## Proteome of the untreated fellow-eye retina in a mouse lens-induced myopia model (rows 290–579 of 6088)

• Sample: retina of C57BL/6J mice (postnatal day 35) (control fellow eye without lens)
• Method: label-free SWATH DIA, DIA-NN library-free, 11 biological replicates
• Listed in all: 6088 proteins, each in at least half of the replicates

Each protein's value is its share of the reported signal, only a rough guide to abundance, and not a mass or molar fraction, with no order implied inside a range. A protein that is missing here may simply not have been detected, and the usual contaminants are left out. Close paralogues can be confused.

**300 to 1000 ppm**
gene	protein id	protein
Abat	P61922	4-aminobutyrate aminotransferase, mitochondrial
Acat1	Q8QZT1	Acetyl-CoA acetyltransferase, mitochondrial
Acly	Q91V92	ATP-citrate synthase
Acot7	Q91V12	Cytosolic acyl coenzyme A thioester hydrolase
Actr1a	P61164	Alpha-centractin
Adh5	P28474	Alcohol dehydrogenase class-3
Ahcyl1	Q80SW1	S-adenosylhomocysteine hydrolase-like protein 1
Alb	P07724	Albumin
Aldh1a1	P24549	Aldehyde dehydrogenase 1A1
Amph	Q7TQF7	Amphiphysin
Anp32b	Q9EST5	Acidic leucine-rich nuclear phosphoprotein 32 family member B
Anxa5	P48036	Annexin A5
Ap1b1	O35643	AP-1 complex subunit beta-1
Ap2a2	P17427	AP-2 complex subunit alpha-2
Api5	O35841	Apoptosis inhibitor 5
Arhgdia	Q99PT1	Rho GDP-dissociation inhibitor 1
Atp1b3	P97370	Sodium/potassium-transporting ATPase subunit beta-3
Atp2b1	G5E829	Plasma membrane calcium-transporting ATPase 1
Atp5mg	Q9CPQ8	ATP synthase F(0) complex subunit g, mitochondrial
Atp5mk	Q78IK2	ATP synthase F(0) complex subunit k, mitochondrial
Atp6v1d	P57746	V-type proton ATPase subunit D
Atp6v1h	Q8BVE3	V-type proton ATPase subunit H
Auh	Q9JLZ3	Methylglutaconyl-CoA hydratase, mitochondrial
Bdh1	Q80XN0	D-beta-hydroxybutyrate dehydrogenase, mitochondrial
Cadm1	Q8R5M8	Cell adhesion molecule 1
Cadm2	Q8BLQ9	Cell adhesion molecule 2
Cadps	Q80TJ1	Calcium-dependent secretion activator 1
Cand1	Q6ZQ38	Cullin-associated NEDD8-dissociated protein 1
Cbr1	P48758	Carbonyl reductase [NADPH] 1
Cbx3	P23198	Chromobox protein homolog 3
Cct2	P80314	T-complex protein 1 subunit beta
Cct3	P80318	T-complex protein 1 subunit gamma
Cct4	P80315	T-complex protein 1 subunit delta
Cct5	P80316	T-complex protein 1 subunit epsilon
Cct6a	P80317	T-complex protein 1 subunit zeta
Cct7	P80313	T-complex protein 1 subunit eta
Cct8	P42932	T-complex protein 1 subunit theta
Cirbp	P60824	Cold-inducible RNA-binding protein
Cndp2	Q9D1A2	Cytosolic non-specific dipeptidase
Cotl1	Q9CQI6	Coactosin-like protein
Crygb	P04344	Gamma-crystallin B
Ddt	O35215	D-dopachrome decarboxylase
Dhx9	O70133	ATP-dependent RNA helicase A
Dnm3	Q8BZ98	Dynamin-3
Dpysl4	O35098	Dihydropyrimidinase-related protein 4
Dpysl5	Q9EQF6	Dihydropyrimidinase-related protein 5
Dync1h1	Q9JHU4	Cytoplasmic dynein 1 heavy chain 1
Dynll2	Q9D0M5	Dynein light chain 2, cytoplasmic
Eef1a2	P62631	Elongation factor 1-alpha 2
Eef1b	O70251	Elongation factor 1-beta
Eef1g	Q9D8N0	Elongation factor 1-gamma
Eml6	Q5SQM0	Echinoderm microtubule-associated protein-like 6
Epb41	P48193	Protein 4.1
Esrrb	Q61539	Steroid hormone receptor ERR2
Ewsr1	Q61545	RNA-binding protein EWS
Fabp7	P51880	Fatty acid-binding protein, brain
Fau	P62862	Ubiquitin-like FUBI-ribosomal protein eS30 fusion protein
Fkbp1a	P26883	Peptidyl-prolyl cis-trans isomerase FKBP1A
Fscn1	Q61553	Fascin
Gdi2	Q61598	Rab GDP dissociation inhibitor beta
Glud1	P26443	Glutamate dehydrogenase 1, mitochondrial
Gnai2	P08752	Guanine nucleotide-binding protein G(i) subunit alpha-2
Gnb2	P62880	Guanine nucleotide-binding protein G(I)/G(S)/G(T) subunit beta-2
Gnb5	P62881	Guanine nucleotide-binding protein subunit beta-5
Gpx4	O70325	Phospholipid hydroperoxide glutathione peroxidase GPX4
Gstm5	P48774	Glutathione S-transferase Mu 5
Guk1	Q64520	Guanylate kinase
Hacd3	Q8K2C9	Very-long-chain (3R)-3-hydroxyacyl-CoA dehydratase 3
Hmga1	P17095	High mobility group protein HMG-I/HMG-Y
Hnrnpa0	Q9CX86	Heterogeneous nuclear ribonucleoprotein A0
Hnrnpl	Q8R081	Heterogeneous nuclear ribonucleoprotein L
Hras	Q61411	GTPase HRas
Hspa4	Q61316	Heat shock 70 kDa protein 4
Hspa4l	P48722	Heat shock 70 kDa protein 4L
Hspa9	P38647	Stress-70 protein, mitochondrial
Hspe1	Q64433	10 kDa heat shock protein, mitochondrial
Idh3g	P70404	Isocitrate dehydrogenase [NAD] subunit gamma 1, mitochondrial
Lin7a	Q8JZS0	Protein lin-7 homolog A
Lrit1	Q8K099	Leucine-rich repeat, immunoglobulin-like domain and transmembrane domain-containing protein 1
Map1lc3b	Q9CQV6	Microtubule-associated protein 1 light chain 3 beta
Map2	P20357	Microtubule-associated protein 2
Map4	P27546	Microtubule-associated protein 4
Map6	Q7TSJ2	Microtubule-associated protein 6
Matr3	Q8K310	Matrin-3
Napb	P28663	Beta-soluble NSF attachment protein
Naxe	Q8K4Z3	NAD(P)H-hydrate epimerase
Ndufs1	Q91VD9	NADH-ubiquinone oxidoreductase 75 kDa subunit, mitochondrial
Ndufs3	Q9DCT2	NADH dehydrogenase [ubiquinone] iron-sulfur protein 3, mitochondrial
Ndufs5	Q99LY9	NADH dehydrogenase [ubiquinone] iron-sulfur protein 5
Ndufv1	Q91YT0	NADH dehydrogenase [ubiquinone] flavoprotein 1, mitochondrial
Nipsnap2	O55126	Protein NipSnap homolog 2
Nup58	Q8R332	Nucleoporin p58/p45
Ogdh	Q60597	2-oxoglutarate dehydrogenase complex component E1
Opn1sw	P51491	Short-wave-sensitive opsin 1
Otub1	Q7TQI3	Ubiquitin thioesterase OTUB1
Oxct1	Q9D0K2	Succinyl-CoA:3-ketoacid coenzyme A transferase 1, mitochondrial
P4hb	P09103	Protein disulfide-isomerase
Pabpc1	P29341	Polyadenylate-binding protein 1
Pacsin1	Q61644	Protein kinase C and casein kinase substrate in neurons protein 1
Pafah1b2	Q61206	Platelet-activating factor acetylhydrolase IB subunit alpha2
Pgd	Q9DCD0	6-phosphogluconate dehydrogenase, decarboxylating
Pgm1	Q9D0F9	Phosphoglucomutase-1
Ppib	P24369	Peptidyl-prolyl cis-trans isomerase B
Ppp3cb	P48453	Serine/threonine-protein phosphatase 2B catalytic subunit beta isoform
Prdx3	P20108	Thioredoxin-dependent peroxide reductase, mitochondrial
Prkacb	P68181	cAMP-dependent protein kinase catalytic subunit beta
Prpf19	Q99KP6	Pre-mRNA-processing factor 19
Psma1	Q9R1P4	Proteasome subunit alpha type-1
Psma4	Q9R1P0	Proteasome subunit alpha type-4
Ptbp2	Q91Z31	Polypyrimidine tract-binding protein 2
Qdpr	Q8BVI4	Dihydropteridine reductase
Rab1a	P62821	Ras-related protein Rab-1A
Rab2a	P53994	Ras-related protein Rab-2A
Rab33b	O35963	Ras-related protein Rab-33B
Rab6b	P61294	Ras-related protein Rab-6B
Rack1	P68040	Small ribosomal subunit protein RACK1
Raly	Q64012	RNA-binding protein Raly
Rap1b	Q99JI6	Ras-related protein Rap-1b
Rbbp4	Q60972	Histone-binding protein RBBP4
Rpl10a	P53026	Large ribosomal subunit protein uL1
Rpl11	Q9CXW4	Large ribosomal subunit protein uL5
Rpl13	P47963	Large ribosomal subunit protein eL13
Rpl13a	P19253	Large ribosomal subunit protein uL13
Rpl15	Q9CZM2	Large ribosomal subunit protein eL15
Rpl24	Q8BP67	Large ribosomal subunit protein eL24
Rpl26	P61255	Large ribosomal subunit protein uL24
Rpl27	P61358	Large ribosomal subunit protein eL27
Rpl3	P27659	Large ribosomal subunit protein uL3
Rpl30	P62889	Large ribosomal subunit protein eL30
Rpl31	P62900	Large ribosomal subunit protein eL31
Rpl34	Q9D1R9	Large ribosomal subunit protein eL34
Rpl35a	O55142	Large ribosomal subunit protein eL33
Rpl6	P47911	Large ribosomal subunit protein eL6
Rpl7	P14148	Large ribosomal subunit protein uL30
Rpl9	P51410	Large ribosomal subunit protein uL6
Rps19	Q9CZX8	Small ribosomal subunit protein eS19
Rps2	P25444	Small ribosomal subunit protein uS5
Rps21	Q9CQR2	Small ribosomal subunit protein eS21
Rps25	P62852	Small ribosomal subunit protein eS25
Rps28	P62858	Small ribosomal subunit protein eS28
Rps3a	P97351	Small ribosomal subunit protein eS1
Rpsa	P14206	Small ribosomal subunit protein uS2
Rtcb	Q99LF4	RNA-splicing ligase RtcB homolog
Rtn4	Q99P72	Reticulon-4
Sarnp	Q9D1J3	SAP domain-containing ribonucleoprotein
Sdha	Q8K2B3	Succinate dehydrogenase [ubiquinone] flavoprotein subunit, mitochondrial
Septin11	Q8C1B7	Septin-11
Sh3gl2	Q62420	Endophilin-A1
Slc16a1	P53986	Monocarboxylate transporter 1
Slc17a7	Q3TXX4	Vesicular glutamate transporter 1
Slc25a11	Q9CR62	Mitochondrial 2-oxoglutarate/malate carrier protein
Slc6a1	P31648	Sodium- and chloride-dependent GABA transporter 1
Slc6a6	O35316	Sodium- and chloride-dependent taurine transporter
Snap25	P60879	Synaptosomal-associated protein 25
Snrpd1	P62315	Small nuclear ribonucleoprotein Sm D1
Sod2	P09671	Superoxide dismutase [Mn], mitochondrial
Srsf1	Q6PDM2	Serine/arginine-rich splicing factor 1
Srsf7	Q8BL97	Serine/arginine-rich splicing factor 7
St13	Q99L47	Hsc70-interacting protein
Stip1	Q60864	Stress-induced-phosphoprotein 1
Stx1b	P61264	Syntaxin-1B
Sucla2	Q9Z2I9	Succinate--CoA ligase [ADP-forming] subunit beta, mitochondrial
Sv2b	Q8BG39	Synaptic vesicle glycoprotein 2B
Syn1	O88935	Synapsin-1
Syngr3	Q8R191	Synaptogyrin-3
Tardbp	Q921F2	TAR DNA-binding protein 43
Tcp1	P11983	T-complex protein 1 subunit alpha
Thy1	P01831	Thy-1 membrane glycoprotein
Tra2b	P62996	Transformer-2 protein homolog beta
U2af1	Q9D883	Splicing factor U2AF 35 kDa subunit
U2af2	P26369	Splicing factor U2AF 65 kDa subunit
Ube2d3	P61079	Ubiquitin-conjugating enzyme E2 D3
Uqcrc2	Q9DB77	Cytochrome b-c1 complex subunit 2, mitochondrial
Uqcrfs1	Q9CR68	Cytochrome b-c1 complex subunit Rieske, mitochondrial
Vamp2	P63044	Vesicle-associated membrane protein 2
Vat1l	Q80TB8	Synaptic vesicle membrane protein VAT-1 homolog-like
Vps35	Q9EQH3	Vacuolar protein sorting-associated protein 35
Vsnl1	P62761	Visinin-like protein 1
Wdr1	O88342	WD repeat-containing protein 1
Ywhah	P68510	14-3-3 protein eta

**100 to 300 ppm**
gene name	protein id	name
Abca4	O35600	Retinal-specific phospholipid-transporting ATPase ABCA4
Acsl6	Q91WC3	Long-chain-fatty-acid--CoA ligase 6
Add1	Q9QYC0	Alpha-adducin
Aipl1	Q924K1	Aryl-hydrocarbon-interacting protein-like 1
Akr1b1	P45376	Aldo-keto reductase family 1 member B1
Ap2a1	P17426	AP-2 complex subunit alpha-1
Ap2b1	Q9DBG3	AP-2 complex subunit beta
Aqp1	Q02013	Aquaporin-1
Arl8b	Q9CQW2	ADP-ribosylation factor-like protein 8B
Arpc4	P59999	Actin-related protein 2/3 complex subunit 4
Atp6ap1	Q9R1Q9	V-type proton ATPase subunit S1
Blmh	Q8R016	Bleomycin hydrolase
Ca14	Q9WVT6	Carbonic anhydrase 14
Cdipt	Q8VDP6	CDP-diacylglycerol--inositol 3-phosphatidyltransferase
Cnga1	P29974	Cyclic nucleotide-gated channel alpha-1
Crx	O54751	Cone-rod homeobox protein
Ctbp2	P56546	C-terminal-binding protein 2
Ddb1	Q3U1J4	DNA damage-binding protein 1
Ddx1	Q91VR5	ATP-dependent RNA helicase DDX1
Dek	Q7TNV0	Protein DEK
Dld	O08749	Dihydrolipoyl dehydrogenase, mitochondrial
Dnpep	Q9Z2W0	Aspartyl aminopeptidase
Eif4a3	Q91VC3	Eukaryotic initiation factor 4A-III
Elob	P62869	Elongin-B
Esd	Q9R0P3	S-formylglutathione hydrolase
Fabp3	P11404	Fatty acid-binding protein, heart
Fh	P97807	Fumarate hydratase, mitochondrial
Fkbp3	Q62446	Peptidyl-prolyl cis-trans isomerase FKBP3
Fkbp4	P30416	Peptidyl-prolyl cis-trans isomerase FKBP4
Ganab	Q8BHN3	Neutral alpha-glucosidase AB
Gnaq	P21279	Guanine nucleotide-binding protein G(q) subunit alpha
Grhpr	Q91Z53	Glyoxylate reductase/hydroxypyruvate reductase
Guca1a	P43081	Guanylyl cyclase-activating protein 1
H2ac20/Hist2h2aa1	Q64523	Histone H2A type 2-C
Hdac2	P70288	Histone deacetylase 2
Hdgfl3	Q9JMG7	Hepatoma-derived growth factor-related protein 3
Hibadh	Q99L13	3-hydroxyisobutyrate dehydrogenase, mitochondrial
Hk2	O08528	Hexokinase-2
Hnrnpdl	Q9Z130	Heterogeneous nuclear ribonucleoprotein D-like
Hnrnpf	Q9Z2X1	Heterogeneous nuclear ribonucleoprotein F
Hnrnpul2	Q00PI9	Heterogeneous nuclear ribonucleoprotein U-like protein 2
Hsd17b12	O70503	Very-long-chain 3-oxoacyl-CoA reductase
Hyou1	Q9JKR6	Hypoxia up-regulated protein 1
Ift22	Q9DAI2	Intraflagellar transport protein 22 homolog
Ilf3	Q9Z1X4	Interleukin enhancer-binding factor 3
Immt	Q8CAQ8	MICOS complex subunit Mic60
Khdrbs3	Q9R226	KH domain-containing, RNA-binding, signal transduction-associated protein 3
Kiaa0513	Q8R0A7	Uncharacterized protein KIAA0513
Kpna2	P52293	Importin subunit alpha-1
Lta4h	P24527	Leukotriene A-4 hydrolase
Mpc1	P63030	Mitochondrial pyruvate carrier 1
Ndrg3	Q9QYF9	Protein NDRG3
Ndufa6	Q9CQZ5	NADH dehydrogenase [ubiquinone] 1 alpha subcomplex subunit 6
Ndufb9	Q9CQJ8	NADH dehydrogenase [ubiquinone] 1 beta subcomplex subunit 9
Ndufs2	Q91WD5	NADH dehydrogenase [ubiquinone] iron-sulfur protein 2, mitochondrial
Ndufs8	Q8K3J1	NADH dehydrogenase [ubiquinone] iron-sulfur protein 8, mitochondrial
Npepps	Q11011	Puromycin-sensitive aminopeptidase
Pa2g4	P50580	Proliferation-associated protein 2G4
Pde6d	O55057	Retinal rod rhodopsin-sensitive cGMP 3',5'-cyclic phosphodiesterase subunit delta
Pdhb	Q9D051	Pyruvate dehydrogenase E1 component subunit beta, mitochondrial
Pdxk	Q8K183	Pyridoxal kinase
Pdxp	P60487	Chronophin
Phb1	P67778	Prohibitin 1
Phb2	O35129	Prohibitin-2
Ppp1r13b	Q62415	Apoptosis-stimulating of p53 protein 1
Prkar1a	Q9DBC7	cAMP-dependent protein kinase type I-alpha regulatory subunit
Psma6	Q9QUM9	Proteasome subunit alpha type-6
Psma7	Q9Z2U0	Proteasome subunit alpha type-7
Psmb1	O09061	Proteasome subunit beta type-1
Psmb2	Q9R1P3	Proteasome subunit beta type-2
Psmb6	Q60692	Proteasome subunit beta type-6
Rala	P63321	Ras-related protein Ral-A
Rbmx	Q9WV02	RNA-binding motif protein, X chromosome
Reep6	Q9JM62	Receptor expression-enhancing protein 6
Rgs9	O54828	Regulator of G-protein signaling 9
Rgs9bp	Q148R9	Regulator of G-protein signaling 9-binding protein
Rnps1	Q99M28	RNA-binding protein with serine-rich domain 1
Rpl10	Q6ZWV3	Large ribosomal subunit protein uL16
Rpl12	P35979	Large ribosomal subunit protein uL11
Rpl14	Q9CR57	Large ribosomal subunit protein eL14
Rpl21	O09167	Large ribosomal subunit protein eL21
Rpl36	P47964	Large ribosomal subunit protein eL36
Rpl5	P47962	Large ribosomal subunit protein uL18
Rpl7a	P12970	Large ribosomal subunit protein eL8
Rplp0	P14869	Large ribosomal subunit protein uL10
Rps10	P63325	Small ribosomal subunit protein eS10
Rps11	P62281	Small ribosomal subunit protein uS17
Rps12	P63323	Small ribosomal subunit protein eS12
Rps13	P62301	Small ribosomal subunit protein uS15
Rps14	P62264	Small ribosomal subunit protein uS11
Rps17	P63276	Small ribosomal subunit protein eS17
Rps20	P60867	Small ribosomal subunit protein uS10
Rps7	P62082	Small ribosomal subunit protein eS7
Rps8	P62242	Small ribosomal subunit protein eS8
Rtn1	Q8K0T0	Reticulon-1
Sars1	P26638	Serine--tRNA ligase, cytoplasmic
Scamp5	Q9JKD3	Secretory carrier-associated membrane protein 5
Scgn	Q91WD9	Secretagogin
Sec22b	O08547	Vesicle-trafficking protein SEC22b
Selenbp1	P17563	Methanethiol oxidase
Sfxn3	Q91V61	Sideroflexin-3
Slc3a2	P10852	Amino acid transporter heavy chain SLC3A2
Snrnp70	Q62376	U1 small nuclear ribonucleoprotein 70 kDa
Snrpd2	P62317	Small nuclear ribonucleoprotein Sm D2
Synj1	Q8CHC4	Synaptojanin-1
Tlcd3b	Q7TNV1	Ceramide synthase
Tmpo	Q61029	Lamina-associated polypeptide 2, isoforms beta/delta/epsilon/gamma
Trim28	Q62318	Transcription intermediary factor 1-beta
Txn	P10639	Thioredoxin
Txnl1	Q8CDN6	Thioredoxin-like protein 1